== Arabidopsis thaliana BGAL8, Beta-galactosidase 8 [Q9SCV4] ==

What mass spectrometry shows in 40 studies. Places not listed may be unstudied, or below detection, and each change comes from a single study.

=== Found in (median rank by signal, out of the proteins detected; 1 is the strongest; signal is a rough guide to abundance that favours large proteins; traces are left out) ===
- leaf epidermis (Arabidopsis thaliana with Fusarium graminearum) [rank 180 of 3600 (1 study)]
- leaf epidermis [rank 240 of 3700 (1 study)]
- seed [rank 1600 of 7800 (1 study)]
- leaf trichomes [rank 590 of 940 (1 study)]
- leaf [rank 1200 of 2900 (10 studies, middle half 920 to 1600)]
- seedling [rank 1900 of 4500 (12 studies, middle half 1600 to 2400)]
- dry seed [rank 1600 of 2800 (1 study)]
- whole plant [rank 2200 of 4800 (4 studies, 1500 to 2900)]
- shoot [rank 2300 of 4400 (5 studies, 860 to 3300)]
- root [rank 2800 of 6200 (4 studies, 2400 to 4600)]

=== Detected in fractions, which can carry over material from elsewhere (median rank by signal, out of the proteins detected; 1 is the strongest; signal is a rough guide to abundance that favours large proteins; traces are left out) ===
- leaf, apoplastic fluid [rank 14 of 1300 (1 study)]
- leaf apoplast, apoplastic fluid (Arabidopsis thaliana with Albugo laibachii) [rank 43 of 2000 (1 study)]
- leaf apoplast, apoplastic fluid [rank 40 of 1400 (2 studies, 28 to 51)]
- leaf apoplast, apoplastic fluid (Arabidopsis thaliana with Albugo candida) [rank 73 of 2000 (1 study)]
- leaf, cell wall [rank 140 of 2300 (1 study)]
- rosette, apoplast [rank 140 of 820 (1 study)]

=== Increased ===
- Cvi-0 vs Col-0, imbibed seeds, monosomal fraction, in seeds of Arabidopsis thaliana accession Cvi-0 vs seeds of Arabidopsis thaliana accession Col-0: 3.3× (n=3)

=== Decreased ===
- combined high light and chilling stress (72 h) vs control conditions, in Col-0, in rosette leaves of Arabidopsis thaliana Col-0 plants: 1.8× (n=3)
- ciaf1-1 mutant vs wild type Col-0, in leaves of mature rosette of Arabidopsis thaliana: 1.3× (n=2)
- pNHP1 line vs wild type, in leaves of 28-day-old Arabidopsis thaliana plants: 2× (n=3)
- pNHP2 line vs wild type, in leaves of 28-day-old Arabidopsis thaliana plants: 2.2× (n=3)
- cold acclimation vs non-acclimated, in apoplastic cell wall-associated proteins extracted with CaCl2 from rosettes of Arabidopsis thaliana accession N14: 2× (n=4)
- gun1-101 clpc1 double mutant (20 days) vs wild type (11 days), in seedlings of Arabidopsis thaliana Col-0: 1.8× (n=3)
- nitrogen starvation vs control with nitrogen, in Arabidopsis thaliana Col-0 plants: 2.8× (n=4)
- nitrogen starvation vs control with nitrogen, in atg5 knockout, in Arabidopsis thaliana plants: 4.4× (n=4)
- nitrogen starvation vs control with nitrogen, in atg7 knockout, in Arabidopsis thaliana plants: 4.8× (n=4)
- nitrogen starvation vs control with nitrogen, in atg8 nine-gene mutant, in Arabidopsis thaliana plants: 3.3× (n=4)